# NP_001383643.1 – SERPINE1 mRNA-binding protein 1 isoform 1 in Gallus gallus

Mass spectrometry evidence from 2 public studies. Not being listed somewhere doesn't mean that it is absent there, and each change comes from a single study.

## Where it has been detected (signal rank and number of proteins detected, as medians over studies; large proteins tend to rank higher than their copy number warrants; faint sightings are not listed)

  DF-1 cells (Gallus gallus with Infectious bursal disease virus) — no. 660 of 2900 (1 study)
  egg tooth — no. 640 of 1400 (1 study)
  upper beak epithelium — no. 670 of 1500 (1 study)